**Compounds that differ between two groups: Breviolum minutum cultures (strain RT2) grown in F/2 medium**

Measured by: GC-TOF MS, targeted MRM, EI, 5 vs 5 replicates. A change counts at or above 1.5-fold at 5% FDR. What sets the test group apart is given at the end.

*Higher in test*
  beta-Alanine | 3.2x, 5/5 agree
  Glutamic acid | 2.7x, 5/5 agree
  Palmitoleic acid | 2.3x, 5/5 agree
  Xylose | 1.6x, 5/5 agree
  Oleic acid | 1.6x, 5/5 agree
  Glycine | 1.5x, 5/5 agree

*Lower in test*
  Malonic acid | 3.5x, 5/5 agree
  Glucose 6-phosphate | 2.6x, 5/5 agree
  Fructose 1-phosphate | 2.6x, 5/5 agree
  Phosphoric acid | 2.4x, 5/5 agree
  Citramalic acid | 2.1x, 5/5 agree
  Acetoacetic acid | 1.8x, 5/5 agree
  Fumaric acid | 1.7x, 5/5 agree
  2-Hydroxybutyric acid | 1.7x, 5/5 agree

The two groups: antibiotic mix plus Triton X-100 vs untreated. Breviolum minutum is a coral endosymbiotic dinoflagellate that carries bacteria in culture. To strip these bacteria, cultures were briefly exposed to the detergent Triton X-100 and then to an antibiotic mix (penicillin, ampicillin, streptomycin, kanamycin, neomycin and ciprofloxacin) for 48 hours. They were then allowed to recover for five days and compared with untreated cultures by targeted GC-MS. The study links bacteria such as Labrenzia and Marinobacter to carbon and nitrogen exchange with the alga and to supply of the plant hormone indole-3-acetic acid.

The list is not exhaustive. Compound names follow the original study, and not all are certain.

After treatment, beta-alanine, glutamic acid and glycine are higher, and so are the unsaturated fatty acids palmitoleic and oleic acid. Sugar phosphates (glucose 6-phosphate, fructose 1-phosphate), free phosphate and malonic acid are lower. The pellets contain both algae and any remaining bacteria, so some shifts may reflect fewer bacterial cells rather than a change in algal metabolism, and direct effects of the antibiotics on the alga cannot be excluded.